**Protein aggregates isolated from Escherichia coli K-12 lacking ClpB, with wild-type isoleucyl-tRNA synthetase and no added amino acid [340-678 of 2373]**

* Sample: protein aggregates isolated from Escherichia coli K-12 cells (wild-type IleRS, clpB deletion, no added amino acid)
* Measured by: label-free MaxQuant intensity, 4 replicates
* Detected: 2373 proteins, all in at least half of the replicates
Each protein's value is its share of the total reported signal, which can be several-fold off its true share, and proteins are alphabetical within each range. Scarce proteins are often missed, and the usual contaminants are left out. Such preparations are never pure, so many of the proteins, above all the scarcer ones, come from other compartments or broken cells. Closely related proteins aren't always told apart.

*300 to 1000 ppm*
accA (Acetyl-coenzyme A carboxylase carboxyl transferase subunit alpha) [P0ABD5]: usual location: cytoplasm; acrB (Multidrug efflux pump subunit AcrB) [P31224]: usual location: cell inner membrane; alaA (Glutamate-pyruvate aminotransferase AlaA) [P0A959]: usual location: cytoplasm; appC (Cytochrome bd-II ubiquinol oxidase subunit 1) [P26459]: usual location: cell inner membrane; argA (Amino-acid acetyltransferase) [P0A6C5]: usual location: cytoplasm; argI (Ornithine carbamoyltransferase subunit I) [P04391]: usual location: cytoplasm; aroB (3-dehydroquinate synthase) [P07639]: usual location: cytoplasm; artJ (ABC transporter arginine-binding protein 1) [P30860]: usual location: periplasm; artP (Arginine transport ATP-binding protein ArtP) [P0AAF6]: usual location: cell inner membrane; avtA (Valine--pyruvate aminotransferase) [P09053]: usual location: cytoplasm; bamC (Outer membrane protein assembly factor BamC) [P0A903]: usual location: cell outer membrane; bioA (Adenosylmethionine-8-amino-7-oxononanoate aminotransferase) [P12995]: usual location: cytoplasm; can (Carbonic anhydrase 2) [P61517]; carA (Carbamoyl phosphate synthase small chain) [P0A6F1]; cat (Chloramphenicol acetyltransferase) [P62577]; codA (Cytosine deaminase) [P25524]; crp (DNA-binding transcriptional dual regulator CRP) [P0ACJ8]; cvrA (K(+)/H(+) antiporter NhaP2) [P76007]: usual location: cell inner membrane; cydD (Glutathione/L-cysteine transport system ATP-binding/permease protein CydD) [P29018]: usual location: cell inner membrane; cyoB (Cytochrome bo(3) ubiquinol oxidase subunit 1) [P0ABI8]: usual location: cell inner membrane; cysJ (Sulfite reductase [NADPH] flavoprotein alpha-component) [P38038]; dacA (D-alanyl-D-alanine carboxypeptidase DacA) [P0AEB2]: usual location: cell inner membrane; dacC (D-alanyl-D-alanine carboxypeptidase DacC) [P08506]: usual location: cell inner membrane.
damX (Cell division protein DamX) [P11557]: usual location: cell inner membrane; dapD (2,3,4,5-tetrahydropyridine-2,6-dicarboxylate N-succinyltransferase) [P0A9D8]: usual location: cytoplasm; dctA (Aerobic C4-dicarboxylate transport protein) [P0A830]: usual location: cell inner membrane; dcuA (C4-dicarboxylate transporter DcuA) [P0ABN5]: usual location: cell inner membrane; deaD (ATP-dependent RNA helicase DeaD) [P0A9P6]: usual location: cytoplasm; dppC (Dipeptide transport system permease protein DppC) [P0AEG1]: usual location: cell inner membrane; dxs (1-deoxy-D-xylulose-5-phosphate synthase) [P77488]; entF (Enterobactin synthase component F) [P11454]: usual location: cytoplasm; eptC (Phosphoethanolamine transferase EptC) [P0CB39]: usual location: cell inner membrane; exbB (Biopolymer transport protein ExbB) [P0ABU7]: usual location: cell inner membrane; fabA (3-hydroxydecanoyl-[acyl-carrier-protein] dehydratase) [P0A6Q3]: usual location: cytoplasm; fbp (Fructose-1,6-bisphosphatase class 1) [P0A993]: usual location: cytoplasm; fetB (Probable iron export permease protein FetB) [P77307]: usual location: cell inner membrane; ffh (Signal recognition particle protein) [P0AGD7]: usual location: cytoplasm; flu (Antigen 43) [P39180]: usual location: periplasm and secreted; fruK (1-phosphofructokinase) [P0AEW9]; ftsA (Cell division protein FtsA) [P0ABH0]: usual location: cell inner membrane; gadC (Glutamate/gamma-aminobutyrate antiporter) [P63235]: usual location: cell inner membrane; galU (UTP--glucose-1-phosphate uridylyltransferase) [P0AEP3]; gatC (PTS system galactitol-specific EIIC component) [P69831]: usual location: cell inner membrane; gcd (Quinoprotein glucose dehydrogenase) [P15877]: usual location: cell inner membrane; glmM (Phosphoglucosamine mutase) [P31120]; glnH (Glutamine-binding periplasmic protein) [P0AEQ3]: usual location: periplasm.
glnL (Sensory histidine kinase/phosphatase NtrB) [P0AFB5]: usual location: cytoplasm; glsA1 (Glutaminase 1) [P77454]; gltD (Glutamate synthase [NADPH] small chain) [P09832]; gltI (Glutamate/aspartate import solute-binding protein) [P37902]: usual location: periplasm; gpmA (2,3-bisphosphoglycerate-dependent phosphoglycerate mutase) [P62707]; groES (Co-chaperonin GroES) [P0A6F9]: usual location: cytoplasm; grpE (Protein GrpE) [P09372]: usual location: cytoplasm; guaA (GMP synthase [glutamine-hydrolyzing]) [P04079]; guaC (GMP reductase) [P60560]; hchA (Protein/nucleic acid deglycase 1) [P31658]: usual location: cytoplasm; hdeB (Acid stress chaperone HdeB) [P0AET2]: usual location: periplasm; hemY (Protein HemY) [P0ACB7]: usual location: cell inner membrane; hisJ (Histidine-binding periplasmic protein) [P0AEU0]: usual location: periplasm; hisQ (Histidine/lysine/arginine/ornithine transport system permease protein HisQ) [P52094]: usual location: cell inner membrane; htpG (Chaperone protein HtpG) [P0A6Z3]: usual location: cytoplasm and cell inner membrane; hupA (DNA-binding protein HU-alpha) [P0ACF0]: usual location: cytoplasm and nucleoid; ileS (Isoleucine--tRNA ligase) [P00956]: usual location: cytoplasm; ilvH (Acetolactate synthase isozyme 3 small subunit) [P00894]; iscS (Cysteine desulfurase IscS) [P0A6B7]: usual location: cytoplasm; ivy (Inhibitor of vertebrate lysozyme) [P0AD59]: usual location: periplasm; jayE (Putative protein JayE) [P75981]; kdpD (Sensor protein KdpD) [P21865]: usual location: cell inner membrane; kefB (Glutathione-regulated potassium-efflux system protein KefB) [P45522]: usual location: cell inner membrane.
kgtP (Alpha-ketoglutarate permease) [P0AEX3]: usual location: cell inner membrane; kup (Low affinity potassium transport system protein Kup) [P63183]: usual location: cell inner membrane; lepA (Elongation factor 4) [P60785]: usual location: cell inner membrane; leuS (Leucine--tRNA ligase) [P07813]: usual location: cytoplasm; lgt (Phosphatidylglycerol--prolipoprotein diacylglyceryl transferase) [P60955]: usual location: cell inner membrane; livG (High-affinity branched-chain amino acid transport ATP-binding protein LivG) [P0A9S7]; lolE (Lipoprotein-releasing system transmembrane protein LolE) [P75958]: usual location: cell inner membrane; lpdA (Dihydrolipoyl dehydrogenase) [P0A9P0]: usual location: cytoplasm and cell inner membrane; lptC (Lipopolysaccharide export system protein LptC) [P0ADV9]: usual location: cell inner membrane; lptG (Lipopolysaccharide export system permease protein LptG) [P0ADC6]: usual location: cell inner membrane; lysS (Lysine--tRNA ligase) [P0A8N3]: usual location: cytoplasm; mdtF (Multidrug resistance protein MdtF) [P37637]: usual location: cell inner membrane; metG (Methionine--tRNA ligase) [P00959]: usual location: cytoplasm; mfd (Transcription-repair-coupling factor) [P30958]: usual location: cytoplasm; mglA (Galactose/methyl galactoside import ATP-binding protein MglA) [P0AAG8]: usual location: cell inner membrane; mrdB (Peptidoglycan glycosyltransferase MrdB) [P0ABG7]: usual location: cell inner membrane; murI (Glutamate racemase) [P22634]; mutL (DNA mismatch repair protein MutL) [P23367]; mutS (DNA mismatch repair protein MutS) [P23909]; nadB (L-aspartate oxidase) [P10902]: usual location: cytoplasm; narX (Nitrate/nitrite sensor protein NarX) [P0AFA2]: usual location: cell inner membrane; ndh (Type II NADH:quinone oxidoreductase) [P00393]: usual location: cell inner membrane; ndk (Nucleoside diphosphate kinase) [P0A763]: usual location: cytoplasm.
nrdE (Ribonucleoside-diphosphate reductase 2 subunit alpha) [P39452]; nuoM (NADH-quinone oxidoreductase subunit M) [P0AFE8]: usual location: cell inner membrane; nusA (Transcription termination/antitermination protein NusA) [P0AFF6]: usual location: cytoplasm; nusB (Transcription antitermination protein NusB) [P0A780]; otsA (Trehalose-6-phosphate synthase) [P31677]; patA (Putrescine aminotransferase) [P42588]; pdeA (Probable cyclic di-GMP phosphodiesterase PdeA) [P23842]: usual location: cell membrane; pdeI (Probable cyclic di-GMP phosphodiesterase PdeI) [P75800]: usual location: cell membrane; pepA (Cytosol aminopeptidase) [P68767]; pepB (Peptidase B) [P37095]: usual location: cytoplasm; pepN (Aminopeptidase N) [P04825]: usual location: cell inner membrane; pgpC (Phosphatidylglycerophosphatase C) [P0AD42]: usual location: cell inner membrane; pmbA (Metalloprotease PmbA) [P0AFK0]: usual location: cytoplasm; pnp (Polyribonucleotide nucleotidyltransferase) [P05055]: usual location: cytoplasm; potD (Spermidine/putrescine-binding periplasmic protein) [P0AFK9]: usual location: periplasm; ppiD (Periplasmic chaperone PpiD) [P0ADY1]: usual location: cell inner membrane; ppsA (Phosphoenolpyruvate synthase) [P23538]; ppsR (Phosphoenolpyruvate synthase regulatory protein) [P0A8A4]; prfB (Peptide chain release factor RF2) [P07012]: usual location: cytoplasm; proP (Proline/betaine transporter) [P0C0L7]: usual location: cell inner membrane; purH (Bifunctional purine biosynthesis protein PurH) [P15639]; puuA (Gamma-glutamylputrescine synthetase PuuA) [P78061]; pykA (Pyruvate kinase II) [P21599].
qmcA (Protein QmcA) [P0AA53]: usual location: cell inner membrane; radA (DNA repair protein RadA) [P24554]; rbsA (Ribose import ATP-binding protein RbsA) [P04983]: usual location: cell inner membrane; rbsB (Ribose import binding protein RbsB) [P02925]: usual location: periplasm; rcsC (Sensor histidine kinase RcsC) [P0DMC5]: usual location: cell inner membrane; recD (RecBCD enzyme subunit RecD) [P04993]; rlmN (Dual-specificity RNA methyltransferase RlmN) [P36979]: usual location: cytoplasm; rne (Ribonuclease E) [P21513]: usual location: cytoplasm and cell inner membrane; rplW (Large ribosomal subunit protein uL23) [P0ADZ0]; rplX (Large ribosomal subunit protein uL24) [P60624]; rpoD (RNA polymerase sigma factor RpoD) [P00579]: usual location: cytoplasm; rpsP (Small ribosomal subunit protein bS16) [P0A7T3]; rstB (Sensor protein RstB) [P18392]: usual location: cell inner membrane; sapF (Putrescine export system ATP-binding protein SapF) [P0AAH8]: usual location: cell inner membrane; sbcC (Nuclease SbcCD subunit C) [P13458]; secA (Protein translocase subunit SecA) [P10408]: usual location: cell inner membrane and cytoplasm; secF (Protein translocase subunit SecF) [P0AG93]: usual location: cell inner membrane; selB (Selenocysteine-specific elongation factor) [P14081]: usual location: cytoplasm; speA (Biosynthetic arginine decarboxylase) [P21170]: usual location: periplasm; sthA (Soluble pyridine nucleotide transhydrogenase) [P27306]: usual location: cytoplasm; surA (Chaperone SurA) [P0ABZ6]: usual location: periplasm; talA (Transaldolase A) [P0A867]: usual location: cytoplasm; talB (Transaldolase B) [P0A870]: usual location: cytoplasm.
tcyN (L-cystine transport system ATP-binding protein TcyN) [P37774]: usual location: cell inner membrane; thrB (Homoserine kinase) [P00547]: usual location: cytoplasm; thrP (Threonine/serine transporter ThrP) [P27837]: usual location: cell inner membrane; thrS (Threonine--tRNA ligase) [P0A8M3]: usual location: cytoplasm; thyA (Thymidylate synthase) [P0A884]: usual location: cytoplasm; tktA (Transketolase 1) [P27302]; tktB (Transketolase 2) [P33570]; tnaA (Tryptophanase) [P0A853]: usual location: cytoplasm; tpx (Thiol peroxidase) [P0A862]: usual location: periplasm and cytoplasm; trpS (Tryptophan--tRNA ligase) [P00954]: usual location: cytoplasm; tyrB (Aromatic-amino-acid aminotransferase) [P04693]: usual location: cytoplasm; tyrR (HTH-type transcriptional regulatory protein TyrR) [P07604]: usual location: cytoplasm; ubiH (2-octaprenyl-6-methoxyphenol hydroxylase) [P25534]: usual location: cytoplasm; ubiI (2-octaprenylphenol hydroxylase) [P25535]: usual location: cytoplasm; udk (Uridine kinase) [P0A8F4]: usual location: cytoplasm; upp (Uracil phosphoribosyltransferase) [P0A8F0]; usg (USG-1 protein) [P08390]; uspA (Universal stress protein A) [P0AED0]: usual location: cytoplasm; wzzB (Chain length determinant protein) [P76372]: usual location: cell inner membrane; yaeH (UPF0325 protein YaeH) [P62768]; yahK (Aldehyde reductase YahK) [P75691]; yajC (Sec translocon accessory complex subunit YajC) [P0ADZ7]: usual location: cell inner membrane; yajO (1-deoxyxylulose-5-phosphate synthase YajO) [P77735].
yajQ (Nucleotide-binding protein YajQ) [P0A8E7]; ybaL (Putative cation/proton antiporter YbaL) [P39830]: usual location: cell inner membrane; ybhA (Pyridoxal phosphate phosphatase YbhA) [P21829]; ybiS (Probable L,D-transpeptidase YbiS) [P0AAX8]: usual location: periplasm; ybiT (Probable ATP-binding protein YbiT) [P0A9U3]; ybjL (Putative transport protein YbjL) [P60869]: usual location: cell membrane; ybjT (Putative NAD(P)-binding protein YbjT) [P75822]: usual location: cell inner membrane; ychF (Ribosome-binding ATPase YchF) [P0ABU2]; yciK (Uncharacterized oxidoreductase YciK) [P31808]; ydcI (Uncharacterized HTH-type transcriptional regulator YdcI) [P77171]; ydcL (Uncharacterized lipoprotein YdcL) [P64451]: usual location: cell membrane; ydgA (Protein YdgA) [P77804]: usual location: cell inner membrane; yegH (UPF0053 protein YegH) [P76389]: usual location: cell membrane; yejK (Nucleoid-associated protein YejK) [P33920]: usual location: cytoplasm and nucleoid; yfdH (Prophage bactoprenol glucosyl transferase homolog) [P77293]: usual location: cell inner membrane; yfiF (Uncharacterized tRNA/rRNA methyltransferase YfiF) [P0AGJ5]; yhaJ (Probable HTH-type transcriptional regulator YhaJ) [P67660]; yheS (Probable ATP-binding protein YheS) [P63389]; yibN (Uncharacterized protein YibN) [P0AG27]; yicH (AsmA family protein YicH) [P31433]: usual location: cell inner membrane; yidE (Putative transport protein YidE) [P60872]: usual location: cell membrane; yjcE (Uncharacterized Na(+)/H(+) exchanger YjcE) [P32703]: usual location: cell inner membrane; ynhG (Probable L,D-transpeptidase YnhG) [P76193]: usual location: periplasm.
yojI (ABC transporter ATP-binding/permease protein YojI) [P33941]: usual location: cell inner membrane; ypeA (Acetyltransferase YpeA) [P76539].

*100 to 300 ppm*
accB (Biotin carboxyl carrier protein of acetyl-CoA carboxylase) [P0ABD8]; accC (Biotin carboxylase) [P24182]; acnA (Aconitate hydratase A) [P25516]; acpP (Acyl carrier protein) [P0A6A8]: usual location: cytoplasm; actP (Cation/acetate symporter ActP) [P32705]: usual location: cell inner membrane; argH (Argininosuccinate lyase) [P11447]: usual location: cytoplasm; argT (Lysine/arginine/ornithine-binding periplasmic protein) [P09551]: usual location: periplasm; aroD (3-dehydroquinate dehydratase) [P05194]; artI (Putative ABC transporter arginine-binding protein 2) [P30859]: usual location: periplasm; aspS (Aspartate--tRNA ligase) [P21889]: usual location: cytoplasm; atpB (ATP synthase subunit a) [P0AB98]: usual location: cell inner membrane; bamD (Outer membrane protein assembly factor BamD) [P0AC02]: usual location: cell outer membrane; bcp (Peroxiredoxin Bcp) [P0AE52]; clsA (Cardiolipin synthase A) [P0A6H8]: usual location: cell inner membrane; coaA (Pantothenate kinase) [P0A6I3]: usual location: cytoplasm; csgD (CsgBAC operon transcriptional regulatory protein) [P52106]: usual location: cell inner membrane; csgG (Curli production assembly/transport component CsgG) [P0AEA2]: usual location: cell membrane; cyoA (Cytochrome bo(3) ubiquinol oxidase subunit 2) [P0ABJ1]: usual location: cell inner membrane; cysB (HTH-type transcriptional regulator CysB) [P0A9F3]: usual location: cytoplasm; cysI (Sulfite reductase [NADPH] hemoprotein beta-component) [P17846]; cysU (Sulfate transport system permease protein CysT) [P16701]: usual location: cell inner membrane; dadA (D-amino acid dehydrogenase) [P0A6J5]: usual location: cell inner membrane; dcrB (Inner membrane lipoprotein DcrB) [P0AEE1]: usual location: cell membrane; dgcP (Diguanylate cyclase DgcP) [P76245].
dld (Quinone-dependent D-lactate dehydrogenase) [P06149]: usual location: cell inner membrane; dnaB (Replicative DNA helicase DnaB) [P0ACB0]; dosC (Diguanylate cyclase DosC) [P0AA89]; dppB (Dipeptide transport system permease protein DppB) [P0AEF8]: usual location: cell inner membrane; dsbD (Thiol:disulfide interchange protein DsbD) [P36655]: usual location: cell inner membrane; efeO (Iron uptake system component EfeO) [P0AB24]: usual location: periplasm; elaB (Protein ElaB) [P0AEH5]: usual location: cell inner membrane; emrA (Multidrug export protein EmrA) [P27303]: usual location: cell inner membrane; emtA (Endo-type membrane-bound lytic murein transglycosylase A) [P0C960]: usual location: cell outer membrane; entA (2,3-dihydro-2,3-dihydroxybenzoate dehydrogenase) [P15047]; etk (Tyrosine-protein kinase etk) [P38134]: usual location: cell inner membrane; fabB (3-oxoacyl-[acyl-carrier-protein] synthase 1) [P0A953]: usual location: cytoplasm; fbaB (Fructose-bisphosphate aldolase class 1) [P0A991]: usual location: cytoplasm; fetA (Probable iron export ATP-binding protein FetA) [P77279]: usual location: cell inner membrane; fkpA (FKBP-type peptidyl-prolyl cis-trans isomerase FkpA) [P45523]: usual location: periplasm; folE (GTP cyclohydrolase 1) [P0A6T5]; ftsE (Cell division ATP-binding protein FtsE) [P0A9R7]: usual location: cell inner membrane; fumA (Fumarate hydratase class I, aerobic) [P0AC33]; glmU (Bifunctional protein GlmU) [P0ACC7]: usual location: cytoplasm; glpK (Glycerol kinase) [P0A6F3]; glrR (Transcriptional regulatory protein GlrR) [P0AFU4]: usual location: cytoplasm; gltJ (Glutamate/aspartate import permease protein GltJ) [P0AER3]: usual location: cell inner membrane; gnsB (Protein GnsB) [P77695]; gsiC (Glutathione transport system permease protein GsiC) [P75798]: usual location: cell inner membrane.
gyrA (DNA gyrase subunit A) [P0AES4]: usual location: cytoplasm; hda (DnaA regulatory inactivator Hda) [P69931]: usual location: cell inner membrane; hemA (Glutamyl-tRNA reductase) [P0A6X1]; hisB (Histidine biosynthesis bifunctional protein HisB) [P06987]: usual location: cytoplasm; hisC (Histidinol-phosphate aminotransferase) [P06986]; ilvA (L-threonine dehydratase biosynthetic IlvA) [P04968]; kdsA (2-dehydro-3-deoxyphosphooctonate aldolase) [P0A715]: usual location: cytoplasm; kefG (Glutathione-regulated potassium-efflux system ancillary protein KefG) [P0A756]: usual location: cell inner membrane; lipA (Lipoyl synthase) [P60716]: usual location: cytoplasm; lolB (Outer-membrane lipoprotein LolB) [P61320]: usual location: cell outer membrane; lon (Lon protease) [P0A9M0]: usual location: cytoplasm; lpxC (UDP-3-O-acyl-N-acetylglucosamine deacetylase) [P0A725]; lpxT (Lipid A 1-diphosphate synthase) [P76445]: usual location: cell inner membrane; manZ (PTS system mannose-specific EIID component) [P69805]: usual location: cell inner membrane; maoP (Macrodomain Ori protein) [P0ADN2]; mdlA (Multidrug resistance-like ATP-binding protein MdlA) [P77265]: usual location: cell inner membrane; mdlB (Multidrug resistance-like ATP-binding protein MdlB) [P0AAG5]: usual location: cell inner membrane; menA (1,4-dihydroxy-2-naphthoate octaprenyltransferase) [P32166]: usual location: cell inner membrane; mlaC (Intermembrane phospholipid transport system binding protein MlaC) [P0ADV7]: usual location: periplasm; mnmE (tRNA modification GTPase MnmE) [P25522]: usual location: cytoplasm; mraY (Phospho-N-acetylmuramoyl-pentapeptide-transferase) [P0A6W3]: usual location: cell inner membrane; mrcB (Penicillin-binding protein 1B) [P02919]: usual location: cell inner membrane; mscS (Small-conductance mechanosensitive channel) [P0C0S1]: usual location: cell inner membrane; mug (G/U mismatch-specific DNA glycosylase) [P0A9H1]: usual location: cytoplasm.
nagE (PTS system N-acetylglucosamine-specific EIICBA component) [P09323]: usual location: cell inner membrane; nlpA (Lipoprotein 28) [P04846]: usual location: cell inner membrane; nrdR (Transcriptional repressor NrdR) [P0A8D0]; nuoC (NADH-quinone oxidoreductase subunit C/D) [P33599]: usual location: cytoplasm and cell inner membrane; nuoF (NADH-quinone oxidoreductase subunit F) [P31979]; nuoG (NADH-quinone oxidoreductase subunit G) [P33602]: usual location: cytoplasm and cell inner membrane; nuoL (NADH-quinone oxidoreductase subunit L) [P33607]: usual location: cell inner membrane; otsB (Trehalose-6-phosphate phosphatase) [P31678]; pdxH (Pyridoxine/pyridoxamine 5'-phosphate oxidase) [P0AFI7]; pepD (Cytosol non-specific dipeptidase) [P15288]; pgm (Phosphoglucomutase) [P36938]: usual location: cytoplasm; pheS (Phenylalanine--tRNA ligase alpha subunit) [P08312]: usual location: cytoplasm; phoP (Transcriptional regulatory protein PhoP) [P23836]: usual location: cytoplasm; pnuC (Nicotinamide riboside transporter PnuC) [P0AFK2]: usual location: cell inner membrane; potA (Spermidine/putrescine import ATP-binding protein PotA) [P69874]: usual location: cell inner membrane; potF (Putrescine-binding periplasmic protein PotF) [P31133]: usual location: periplasm; ppnN (Pyrimidine/purine nucleotide 5'-monophosphate nucleosidase) [P0ADR8]; prc (Tail-specific protease) [P23865]: usual location: cell inner membrane; proV (Glycine betaine/proline betaine transport system ATP-binding protein ProV) [P14175]: usual location: cell inner membrane; pspA (Phage shock protein A) [P0AFM6]: usual location: cytoplasm and cell inner membrane; pta (Phosphate acetyltransferase) [P0A9M8]: usual location: cytoplasm; purT (Formate-dependent phosphoribosylglycinamide formyltransferase) [P33221]; putP (Sodium/proline symporter) [P07117]: usual location: cell inner membrane; rfbA (Glucose-1-phosphate thymidylyltransferase 1) [P37744].
ribC (Riboflavin synthase) [P0AFU8]; rnb (Exoribonuclease 2) [P30850]: usual location: cytoplasm; rodZ (Cytoskeleton protein RodZ) [P27434]: usual location: cell inner membrane; rplY (Large ribosomal subunit protein bL25) [P68919]; rpmA (Large ribosomal subunit protein bL27) [P0A7L8]; rpmE (Large ribosomal subunit protein bL31) [P0A7M9]; rpsN (Small ribosomal subunit protein uS14) [P0AG59]; rpsO (Small ribosomal subunit protein uS15) [P0ADZ4]; rpsR (Small ribosomal subunit protein bS18) [P0A7T7]; rstA (Transcriptional regulatory protein RstA) [P52108]: usual location: cytoplasm; serS (Serine--tRNA ligase) [P0A8L1]: usual location: cytoplasm; spoT (Bifunctional (p)ppGpp synthase/hydrolase SpoT) [P0AG24]: usual location: cytoplasm; srmB (ATP-dependent RNA helicase SrmB) [P21507]: usual location: cytoplasm; tamB (Translocation and assembly module subunit TamB) [P39321]: usual location: cell inner membrane; tdcG (L-serine dehydratase TdcG) [P42630]; tehB (Tellurite methyltransferase) [P25397]: usual location: cytoplasm; tgt (Queuine tRNA-ribosyltransferase) [P0A847]; tpiA (Triosephosphate isomerase) [P0A858]: usual location: cytoplasm; trkA (Trk system potassium uptake protein TrkA) [P0AGI8]: usual location: cell inner membrane; trmJ (tRNA (cytidine/uridine-2'-O-)-methyltransferase TrmJ) [P0AE01]: usual location: cytoplasm; ubiC (Chorismate pyruvate-lyase) [P26602]: usual location: cytoplasm; ubiF (3-demethoxyubiquinol 3-hydroxylase) [P75728]: usual location: cytoplasm; ubiG (Ubiquinone biosynthesis O-methyltransferase) [P17993]: usual location: cytoplasm; ubiK (Ubiquinone biosynthesis accessory factor UbiK) [Q46868]: usual location: cytoplasm.
uhpA (Transcriptional regulatory protein UhpA) [P0AGA6]: usual location: cytoplasm; valS (Valine--tRNA ligase) [P07118]: usual location: cytoplasm; xanP (Xanthine permease XanP) [P0AGM9]: usual location: cell inner membrane; yagU (Inner membrane protein YagU) [P0AAA1]: usual location: cell inner membrane; yahO (Uncharacterized protein YahO) [P75694]: usual location: periplasm; yajG (Uncharacterized lipoprotein YajG) [P0ADA5]: usual location: cell membrane; ybaY (Uncharacterized lipoprotein YbaY) [P77717]: usual location: cell membrane; ybeD (UPF0250 protein YbeD) [P0A8J4]; ybgA (Uncharacterized protein YbgA) [P24252]; ybhR (Probable multidrug ABC transporter permease YbhR) [P0AFP9]: usual location: cell inner membrane; ybjP (Uncharacterized lipoprotein YbjP) [P75818]: usual location: cell membrane; ycbZ (Putative Lon protease homolog) [P75867]; yciO (Uncharacterized protein YciO) [P0AFR4]; ydfG (NADP-dependent 3-hydroxy acid dehydrogenase YdfG) [P39831]; yebC (Probable transcriptional regulatory protein YebC) [P0A8A0]: usual location: cytoplasm; yejF (Uncharacterized ABC transporter ATP-binding protein YejF) [P33916]; yfbR (5'-deoxynucleotidase YfbR) [P76491]: usual location: cytoplasm; yfbU (UPF0304 protein YfbU) [P0A8W8]; yggE (Uncharacterized protein YggE) [P0ADS6]; yggX (Probable Fe(2+)-trafficking protein) [P0A8P3]; yhdP (Intermembrane phospholipid transporter YhdP) [P46474]: usual location: cell inner membrane; yhgF (Protein YhgF) [P46837]; yhjD (Inner membrane protein YhjD) [P37642]: usual location: cell inner membrane; yieP (Uncharacterized HTH-type transcriptional regulator YieP) [P31475].
yigB (5-amino-6-(5-phospho-D-ribitylamino)uracil phosphatase YigB) [P0ADP0]; yjbB (Putative inorganic phosphate export protein YjbB) [P0AF43]: usual location: cell inner membrane; yjgR (Uncharacterized protein YjgR) [P39342]; yjiN (Uncharacterized protein YjiN) [P39385]: usual location: cell membrane; ypdB (Transcriptional regulatory protein YpdB) [P0AE39]: usual location: cytoplasm; yqjD (Uncharacterized protein YqjD) [P64581]: usual location: cell inner membrane; yraR (Putative NAD(P)-binding protein YraR) [P45469]; zapB (Cell division protein ZapB) [P0AF36]: usual location: cytoplasm; zapG (Z-ring associated protein G) [P0ADW3]: usual location: cell inner membrane.